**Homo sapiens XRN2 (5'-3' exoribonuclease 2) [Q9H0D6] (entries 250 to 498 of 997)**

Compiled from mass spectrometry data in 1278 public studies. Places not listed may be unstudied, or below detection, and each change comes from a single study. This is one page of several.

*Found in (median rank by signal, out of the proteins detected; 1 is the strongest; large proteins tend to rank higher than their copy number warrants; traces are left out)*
* ChiPS4 cells; rank 730 of 3900 (1 study)
* HEK293 cells; rank 890 of 5700 (50 studies, middle half 620 to 1100)
* RD cells (Homo sapiens with Enterovirus A71); rank 600 of 2600 (1 study)
* PLB-985 cells; rank 910 of 5900 (1 study)
* PEER cells; rank 690 of 3400 (1 study)
* JSQ-3 cells; rank 680 of 3300 (1 study)
* 2102Ep cells; rank 670 of 3200 (1 study)
* MCF7 cells; rank 780 of 4200 (35 studies, middle half 610 to 1100)
* HaCaT cells (Homo sapiens with Human alphaherpesvirus 1); rank 910 of 5800 (1 study)
* HPB-ALL cells; rank 690 of 3200 (1 study)
* MOLM-13 cells; rank 840 of 4800 (4 studies, 560 to 1700)
* pericytes (Homo sapiens with Severe acute respiratory syndrome coronavirus 2); rank 980 of 6500 (1 study)
* stem cell-derived cardiomyocyte aggregates; rank 760 of 4000 (1 study)
* MFM223 and MDA-MB-231 cells; rank 1000 of 6900 (1 study)
* iPSC-derived endothelial cells; rank 1000 of 6700 (1 study)
* NT2-D1 cells; rank 850 of 4800 (1 study)
* U2OS cells; rank 850 of 4800 (20 studies, middle half 520 to 1000)
* RCC4 cells; rank 970 of 6300 (1 study)
* MNT-1 cells; rank 930 of 5800 (2 studies, 900 to 960)
* OVSAHO cells; rank 860 of 5000 (1 study)
* HFFF-TERT fibroblasts (Homo sapiens with human cytomegalovirus); rank 930 of 5800 (1 study)
* WM239A cells; rank 1000 of 7200 (1 study)
* SK-BR-3 cells; rank 920 of 5600 (3 studies, 390 to 1100)
* MRC-5 cells (Homo sapiens with Simian adenovirus Y25 with Severe acute respiratory syndrome coronavirus 2); rank 950 of 5900 (1 study)
* kidney tubulointerstitium; rank 1000 of 6800 (1 study)
* pericytes (Homo sapiens with Human immunodeficiency virus 1 with Severe acute respiratory syndrome coronavirus 2); rank 1000 of 6500 (1 study)
* HFFF2 cells (Homo sapiens with Human betaherpesvirus 5); rank 1000 of 6800 (1 study)
* HBEC3-KT cells; rank 840 of 4600 (1 study)
* LOUCY cells; rank 750 of 3600 (1 study)
* medulloblastoma tumor; rank 1100 of 8300 (1 study)
* MDA-MB-231 cells; rank 820 of 4300 (38 studies, middle half 610 to 1000)
* iPSC-derived cardiac cells; rank 1000 of 6800 (1 study)
* Mono-Mac-6 cells; rank 970 of 6000 (1 study)
* H4 cells; rank 900 of 5100 (1 study)
* A549-ACE2 cells (Homo sapiens with Severe acute respiratory syndrome-related coronavirus); rank 950 of 5700 (1 study)
* N/TERT keratinocytes; rank 860 of 4700 (1 study)
* SK-MEL-239 cells; rank 860 of 4700 (1 study)
* UMRC-2 cells; rank 620 of 2400 (1 study)
* SQ20B cells; rank 720 of 3200 (1 study)
* HEL cells; rank 940 of 5500 (1 study)
* MV4-11 cells; rank 1000 of 6700 (5 studies, 840 to 1600)
* BE(2)-C cells; rank 940 of 5400 (2 studies, 850 to 1000)
* pluripotent stem cells; rank 950 of 5600 (1 study)
* MD55A3 cells; rank 1100 of 7700 (1 study)
* ventricular zone; rank 640 of 2600 (1 study)
* SW48 cells; rank 740 of 3400 (1 study)
* OKF6/TERT1 cells; rank 820 of 4100 (1 study)
* astrocytes (Homo sapiens with Human immunodeficiency virus 1 with Severe acute respiratory syndrome coronavirus 2); rank 950 of 5600 (1 study)
* DKFZ-BT40 cells; rank 960 of 5600 (1 study)
* bone marrow mesenchymal stem cells; rank 950 of 5500 (2 studies, 640 to 1300)
* MIA PaCa-2 cells; rank 920 of 5200 (12 studies, middle half 760 to 1000)
* HepAD38 cells; rank 850 of 4400 (1 study)
* fibroblasts; rank 970 of 5700 (6 studies, 550 to 2300)
* Jurkat cells; rank 990 of 5900 (18 studies, middle half 750 to 1100)
* MOLT-16 cells; rank 750 of 3400 (1 study)
* RPMI-8226 cells; rank 1000 of 6200 (2 studies, 870 to 1200)
* osteoblasts; rank 1100 of 7100 (1 study)
* DLD-1 cells; rank 810 of 3800 (9 studies, middle half 510 to 850)
* femoral artery; rank 800 of 3600 (1 study)
* glioblastoma stem cells; rank 710 of 2900 (2 studies, 600 to 830)
* right atrial appendage; rank 830 of 3900 (1 study)
* endothelial cells; rank 690 of 2700 (2 studies, 630 to 750)
* BJ-5ta cells; rank 1100 of 6400 (1 study)
* OVCAR-8 cells; rank 1000 of 6000 (3 studies, 520 to 1400)
* AGS cells; rank 980 of 5300 (3 studies, 780 to 1000)
* OMM2.5 cells; rank 780 of 3400 (1 study)
* PEO1 cells; rank 1100 of 6300 (1 study)
* HaCaT cells; rank 850 of 3900 (7 studies, 680 to 990)
* Ramos cells; rank 910 of 4500 (5 studies, 870 to 1400)
* aortic smooth muscle cells; rank 980 of 5300 (1 study)
* SEM cells; rank 1200 of 8100 (1 study)
* SW1463 cells; rank 1300 of 8600 (1 study)
* CHLA-266 cells; rank 710 of 2700 (1 study)
* THP-1 macrophages; rank 940 of 4800 (8 studies, middle half 800 to 1300)
* NCI-H23 cells; rank 1000 of 5400 (2 studies)
* thymus; rank 750 of 3100 (1 study)
* HSC-6 cells; rank 780 of 3200 (1 study)
* KARPAS-45 cells; rank 790 of 3400 (1 study)
* ERα-CALUX cells; rank 940 of 4700 (1 study)
* BT-20 cells; rank 1100 of 6000 (2 studies, 600 to 1500)
* BxPC-3 cells; rank 790 of 3300 (3 studies, 760 to 800)
* HT-1080 cells; rank 970 of 5000 (5 studies, 540 to 1600)
* HL-60 cells; rank 920 of 4500 (6 studies, 290 to 2200)
* NBL-S cells; rank 860 of 3900 (1 study)
* tonsil; rank 970 of 5000 (1 study)
* RPTEC/TERT1 cells; rank 800 of 3300 (2 studies, 660 to 940)
* Ishikawa cells; rank 1000 of 5400 (2 studies, 520 to 1500)
* AsPC-1 cells; rank 880 of 4000 (3 studies, 770 to 930)
* skin tumor; rank 1100 of 6500 (1 study)
* ARPE-19 cells; rank 1100 of 6600 (2 studies, 780 to 1500)
* ALL-SIL cells; rank 810 of 3300 (1 study)
* HEK293T cells (Homo sapiens with Human immunodeficiency virus 2); rank 420 of 890 (1 study)
* OECM-1 cells; rank 1200 of 6700 (1 study)
* ACHN cells; rank 830 of 3400 (1 study)
* triple-negative breast cancer cells; rank 680 of 2300 (1 study)
* HSB-2 cells; rank 820 of 3300 (1 study)
* Huh-7 Lunet cells; rank 740 of 2700 (1 study)
* RT-112 cells; rank 720 of 2600 (2 studies, 420 to 1000)
* MCF7-TR cells; rank 800 of 3100 (1 study)
* Panc-1 cells; rank 1000 of 5300 (9 studies, middle half 870 to 1200)
* neural progenitor cells; rank 1200 of 6500 (4 studies, 970 to 1300)
* SK-OV-3 cells; rank 950 of 4400 (4 studies, 510 to 1100)
* testis; rank 1100 of 5700 (1 study)
* NT2 cells; rank 1100 of 6100 (2 studies, 1100 to 1200)
* OV231 cells; rank 1200 of 7200 (1 study)
* BT40 cells; rank 990 of 4600 (1 study)
* diffuse intrinsic pontine glioma cells; rank 740 of 2600 (1 study)
* NCI-H1975 cells; rank 1100 of 5500 (2 studies, 950 to 1200)
* chronic lymphocytic leukemia cells; rank 900 of 3800 (3 studies, 800 to 1200)
* astrocytes (Homo sapiens with Severe acute respiratory syndrome coronavirus 2); rank 1100 of 5600 (1 study)
* BPH1 cells; rank 580 of 1600 (1 study)
* A1847 cells; rank 970 of 4400 (1 study)
* CD8+ CAR-T cells; rank 1200 of 6400 (1 study)
* leukemic stem/progenitor cells; rank 1300 of 7800 (1 study)
* ovarian tumor; rank 1300 of 7300 (3 studies, 1100 to 1900)
* low-grade serous ovarian carcinoma cell lines; rank 1100 of 5500 (1 study)
* lymphoblastoid cells; rank 890 of 3600 (2 studies, 470 to 1300)
* WPMY-1 cells; rank 820 of 3100 (1 study)
* LP-1 cells; rank 1300 of 8100 (1 study)
* DKFZ-BT66 cells; rank 1100 of 5700 (1 study)
* MEG-01 cells; rank 1300 of 7300 (2 studies, 1200 to 1300)
* hTERT RPE-1 cells; rank 1300 of 7100 (3 studies, 590 to 1600)
* patient-derived tumoroids; rank 1200 of 6600 (1 study)
* MCF10A cells; rank 1000 of 4500 (10 studies, middle half 880 to 1300)
* foreskin fibroblasts; rank 1100 of 5100 (2 studies, 860 to 1300)
* dental plaque (microbial community with Homo sapiens); rank 750 of 2500 (1 study)
* LNCaP cells; rank 1100 of 5000 (8 studies, middle half 980 to 1200)
* OPM-2 cells; rank 1400 of 8100 (1 study)
* SK-N-BE(2) cells (Homo sapiens with Human alphaherpesvirus 3); rank 1100 of 5600 (1 study)
* LM3 cells; rank 1100 of 5300 (1 study)
* SW1990 cells; rank 1300 of 7000 (1 study)
* Caco-2 cells; rank 1100 of 5200 (5 studies, 800 to 2300)
* LNCaP-abl cells; rank 660 of 1900 (1 study)
* Caki-2 cells; rank 870 of 3300 (1 study)
* metastatic pancreatic ductal adenocarcinoma tumor; rank 1300 of 7000 (1 study)
* LNCaP AI cells; rank 1300 of 6700 (1 study)
* WM-266-4 cells; rank 760 of 2500 (1 study)
* NCI-H1650 cells; rank 890 of 3300 (1 study)
* HFF-1 cells (Homo sapiens with Human betaherpesvirus 5); rank 1100 of 5100 (1 study)
* BLM cells; rank 1400 of 7700 (1 study)
* HUVEC; rank 1200 of 6500 (5 studies, 940 to 1700)
* kidney tubules; rank 1100 of 5000 (1 study)
* activated CD4+ T cells; rank 900 of 3400 (1 study)
* fibroblasts (Homo sapiens with human cytomegalovirus); rank 1300 of 6600 (1 study)
* lentoid bodies; rank 1400 of 8700 (1 study)
* EGI-1 cells; rank 1200 of 5800 (1 study)
* melanoma; rank 1300 of 7300 (3 studies, 940 to 1400)
* T24 cells; rank 850 of 3000 (3 studies, 300 to 1200)
* BT12 cells; rank 760 of 2400 (1 study)
* ML-2 cells; rank 1200 of 5800 (1 study)
* breast tumor; rank 950 of 3700 (8 studies, middle half 790 to 1100)
* iPSC-derived microglia; rank 1300 of 6500 (3 studies, 820 to 2100)
* neurons; rank 1200 of 5800 (1 study)
* MM.1S cells; rank 1200 of 5600 (8 studies, middle half 970 to 1300)
* HPNE cells; rank 1100 of 4900 (1 study)
* adrenal gland; rank 1300 of 6900 (2 studies, 1300 to 1400)
* tumor; rank 1300 of 6200 (1 study)
* mesangial cells; rank 1300 of 6800 (1 study)
* kidney cortex; rank 960 of 3600 (2 studies, 580 to 1300)
* SUIT-2.028 cells; rank 670 of 1700 (1 study)
* BeWo b30 cells; rank 1000 of 4000 (1 study)
* double-positive cells; rank 1200 of 5800 (1 study)
* induced regulatory T cells; rank 950 of 3500 (1 study)
* OE33 cells; rank 1100 of 4600 (2 studies, 430 to 1800)
* SK-N-BE(2)-C cells; rank 1100 of 4700 (1 study)
* NLF cells; rank 970 of 3600 (1 study)
* luminal progenitor cells; rank 1200 of 5800 (1 study)
* CuFi-5 cells; rank 990 of 3700 (1 study)
* SK-N-SH cells; rank 940 of 3300 (1 study)
* ECRF24 cells; rank 940 of 3300 (1 study)
* T47D cells; rank 1100 of 4300 (8 studies, middle half 410 to 1200)
* THP-1 cells (Homo sapiens with Mycobacterium marinum); rank 900 of 3100 (1 study)
* HFFF2 cells; rank 1300 of 6700 (1 study)
* transplanted colon organoids; rank 1100 of 4700 (1 study)
* breast cell lines; rank 790 of 2300 (1 study)
* blastocyst; rank 1200 of 5800 (1 study)
* enteroids; rank 1300 of 6300 (1 study)
* pancreatic cancer cell lines; rank 980 of 3500 (1 study)
* U251 cells; rank 1200 of 5400 (3 studies, 920 to 1300)
* Calu-3 cells (Homo sapiens with Severe acute respiratory syndrome coronavirus 2); rank 1400 of 7400 (3 studies, 1300 to 2400)
* SK-N-SH cells (Homo sapiens with Japanese encephalitis virus); rank 940 of 3200 (1 study)
* iPSC-derived retinal pigment epithelium; rank 1400 of 7600 (1 study)
* C1R cells; rank 790 of 2200 (1 study)
* AC16 cells; rank 1300 of 6500 (2 studies, 1200 to 1500)
* KM12SM cells; rank 1400 of 6700 (1 study)
* OCI-AML3 cells; rank 1200 of 5100 (2 studies, 970 to 1400)
* KM12C cells; rank 1400 of 6800 (1 study)
* MO3.13 cells; rank 700 of 1700 (3 studies, 290 to 1000)
* cancer-associated fibroblasts; rank 1400 of 6700 (2 studies, 940 to 1800)
* liver metastasis; rank 1400 of 7000 (1 study)
* NCI-H838 cells; rank 950 of 3100 (1 study)
* MUTZ-3 cells; rank 1100 of 4200 (1 study)
* HPAF-II cells; rank 890 of 2700 (3 studies, 620 to 900)
* Caki-1 cells; rank 900 of 2800 (2 studies, 830 to 980)
* CD8+ T cells; rank 830 of 2400 (4 studies, 760 to 1300)
* hepatic stellate cells; rank 1400 of 6400 (1 study)
* CD8+ T cell clones; rank 920 of 2800 (1 study)
* iPSC-derived astrocytes; rank 1400 of 6800 (4 studies, 690 to 1800)
* HGEK-16 gingival keratinocytes; rank 960 of 3100 (1 study)
* differentiated neural progenitor cells; rank 1300 of 5900 (1 study)
* HCC827 cells; rank 1200 of 4500 (2 studies, 500 to 1800)
* ABC-1 cells; rank 1000 of 3300 (1 study)
* iPSC-derived myoblasts; rank 1300 of 5700 (1 study)
* HEK293A cells; rank 1200 of 4400 (1 study)
* iPSC-derived cardiomyocytes; rank 1400 of 6000 (7 studies, 710 to 2200)
* Expi293F cells; rank 1000 of 3400 (1 study)
* H226 cells; rank 990 of 3100 (1 study)
* H1792 cells; rank 950 of 2900 (1 study)
* mesenchymal stem cells; rank 1400 of 6300 (3 studies, 1100 to 1900)
* LX-2 cells; rank 1500 of 7300 (2 studies, 1000 to 2000)
* glioblastoma cells; rank 1400 of 6400 (5 studies, 510 to 1800)
* cerebral organoids; rank 1300 of 5700 (8 studies, middle half 1100 to 2200)
* LS174T cells; rank 1200 of 4700 (2 studies, 750 to 1700)
* colon organoids; rank 1000 of 3300 (3 studies, 860 to 1200)
* colorectal cancer organoids; rank 1400 of 6200 (3 studies, 260 to 1800)
* A431 cells; rank 1400 of 6200 (4 studies, 340 to 1600)
* low-density neutrophils; rank 1000 of 3200 (1 study)
* MRC-5 cells; rank 1200 of 4700 (2 studies, 1000 to 1400)
* organotypic epidermis; rank 1500 of 6700 (1 study)
* T cells; rank 1100 of 3700 (7 studies, 820 to 1600)
* BEAS-2B cells; rank 1300 of 5200 (2 studies, 930 to 1700)
* Huh7 cells (Homo sapiens with Zika virus); rank 770 of 1800 (1 study)
* pluripotent stem cell-derived neurons; rank 1200 of 4100 (1 study)
* SK-N-SH cells (Homo sapiens with West Nile virus); rank 1000 of 3200 (1 study)
* HGEK-16 gingival keratinocytes (Homo sapiens with Aggregatibacter aphrophilus); rank 1100 of 3300 (1 study)
* KMS-34 cells; rank 1300 of 4700 (1 study)
* IMR-32 cells; rank 1000 of 3200 (1 study)
* iPSC-derived podocytes; rank 1100 of 3400 (1 study)
* HEK293T cells (Homo sapiens with Human immunodeficiency virus 1); rank 520 of 800 (1 study)
* trophoblast stem cells; rank 1300 of 5200 (2 studies, 1300 to 1400)
* mammary xenograft tumor (Homo sapiens with Mus musculus); rank 1700 of 8100 (1 study)
* UPMD2 cells; rank 1100 of 3200 (1 study)
* HFE cells; rank 770 of 1700 (1 study)
* K562 cells; rank 1400 of 5900 (23 studies, middle half 1300 to 1900)
* ACH-3P cells; rank 960 of 2600 (1 study)
* pancreatic stellate cells; rank 1200 of 4200 (1 study)
* dermal lymphatic endothelial cells; rank 1300 of 4600 (1 study)
* Burkitt lymphoma tumor; rank 1300 of 4900 (1 study)
* retinal pigment epithelium; rank 1600 of 7100 (1 study)
* endothelial colony forming cells; rank 1700 of 8300 (1 study)
* brainstem organoids; rank 1000 of 3000 (1 study)
* CD4+ CAR-T cells; rank 1400 of 5100 (1 study)
* bone marrow plasma cells; rank 1300 of 4900 (2 studies, 860 to 1800)
* astrocytes; rank 1200 of 4000 (3 studies, 1100 to 2100)
* H1944 cells; rank 990 of 2700 (1 study)
* brain endothelial cells; rank 1800 of 8500 (1 study)
* SiHa cells (Homo sapiens with Human papillomavirus type 16); rank 1200 of 3900 (1 study)
* LPS141 cells; rank 1600 of 6600 (1 study)
* DU145 cells; rank 1500 of 6200 (2 studies, 1500 to 1600)